# BSG Basigin in Sus scrofa

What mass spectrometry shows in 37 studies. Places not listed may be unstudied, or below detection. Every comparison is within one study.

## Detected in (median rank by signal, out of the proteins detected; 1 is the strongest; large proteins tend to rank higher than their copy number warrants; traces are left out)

* proximal colon  no. 220 of 3500 (1 study)
* distal colon  no. 260 of 3200 (1 study)
* cecum  no. 280 of 3500 (1 study)
* anterior pituitary cells  no. 410 of 6400 (1 study)
* pancreatic ductal organoids  no. 480 of 8300 (1 study)
* granulosa cells  no. 370 of 3100 (1 study)
* glomerulus  no. 250 of 1400 (1 study)
* pancreas  no. 560 of 6500 (2 studies, 330 to 780)
* pituitary gland  no. 570 of 6400 (1 study)
* duodenum  no. 460 of 3500 (1 study)
* heart left ventricle  no. 410 of 2400 (2 studies, 320 to 510)
* fermented sausage (Sus scrofa with Lactococcus lactis)  no. 390 of 1900 (1 study)
* oocytes  no. 370 of 1700 (1 study)
* right ventricle  no. 670 of 5000 (1 study)
* stomach pylorus  no. 540 of 3000 (1 study)
* skeletal muscle  no. 290 of 780 (1 study)
* articular cartilage  no. 250 of 520 (1 study)
* left ventricle  no. 780 of 5000 (1 study)
* cerebral cortex  no. 790 of 4600 (1 study)
* breast  no. 550 of 2200 (1 study)
* caudate nucleus  no. 850 of 5100 (1 study)
* liver  no. 760 of 3700 (2 studies, 430 to 1100)
* skeletal muscle  no. 700 of 3000 (1 study)
* kidney  no. 740 of 3300 (1 study)
* sperm  no. 550 of 1500 (2 studies, 540 to 550)
* lung  no. 1200 of 6100 (1 study)
* heart  no. 780 of 2400 (1 study)
* vocal fold  no. 660 of 1600 (1 study)
* left atrium  no. 1300 of 5200 (1 study)
* sperm  no. 730 of 1700 (1 study)
* right atrium  no. 1400 of 5200 (1 study)
* lung  no. 1300 of 4600 (1 study)
* IPEC-J2 cells (Sus scrofa with Salmonella enterica)  no. 910 of 2100 (1 study)
* stomach fundus  no. 1000 of 2400 (1 study)
* endometrium  no. 1700 of 5100 (1 study)
* IPEC-J2 cells  no. 1100 of 2000 (1 study)
* peripheral blood mononuclear cells  no. 1600 of 2800 (1 study)
* jejunum  no. 2200 of 3500 (1 study)
* ileum  no. 2300 of 3300 (1 study)

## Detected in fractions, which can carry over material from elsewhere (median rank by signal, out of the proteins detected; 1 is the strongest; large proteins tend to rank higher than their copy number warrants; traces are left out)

* seminal plasma, extracellular vesicles  no. 14 of 1500 (4 studies, 12 to 65)
* gastric parietal cells, stimulation-associated vesicles  no. 48 of 2400 (1 study)
* gastric parietal cells, tubulovesicles  no. 100 of 2400 (1 study)
* liver, microsomes  no. 240 of 1800 (1 study)

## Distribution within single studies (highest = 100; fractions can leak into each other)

* proximal colon 100, distal colon 91, jejunum 47

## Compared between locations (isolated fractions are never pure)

* jejunum vs proximal colon, in gastrointestinal mucus of adult pig: 2.1-fold lower (n=3)
* right atrium vs right ventricle, in heart tissue biopsies of pigs: 3.2-fold lower (n=3)